== Bacteroides thetaiotaomicron L-asparaginase II (BT_2757) ==

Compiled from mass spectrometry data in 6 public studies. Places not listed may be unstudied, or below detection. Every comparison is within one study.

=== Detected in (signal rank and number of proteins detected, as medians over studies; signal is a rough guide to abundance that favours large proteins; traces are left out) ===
- cultured cells | rank 220 of 1900 (4 studies, 160 to 420)
- cultured cells (Bacteroides thetaiotaomicron with Agathobacter rectalis) | rank 330 of 2000 (1 study)

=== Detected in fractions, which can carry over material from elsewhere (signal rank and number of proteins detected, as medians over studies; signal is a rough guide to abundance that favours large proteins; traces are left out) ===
- cultured cells, membranes | rank 770 of 3200 (1 study)

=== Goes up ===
- glucose-6-phosphate dehydrogenase (BT1221) deletion vs wild type [outer membrane vesicles from cultures of Bacteroides thetaiotaomicron VPI-5482]: 5.5× (n=5)
- BT1221 (G6PDH) deletion vs wild type [whole cells of Bacteroides thetaiotaomicron VPI-5482]: 9.2× (n=6)
- rokA (glucokinase) deletion vs wild type [whole cells of Bacteroides thetaiotaomicron VPI-5482]: 7.8× (n=5)
- rokA deletion in ppGpp0 background vs ppGpp0 alone [whole cells of Bacteroides thetaiotaomicron VPI-5482]: 4.3× (n=6)

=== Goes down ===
- ppGpp0 in rokA deletion vs rokA deletion alone [whole cells of Bacteroides thetaiotaomicron VPI-5482]: 1.7× (n=5)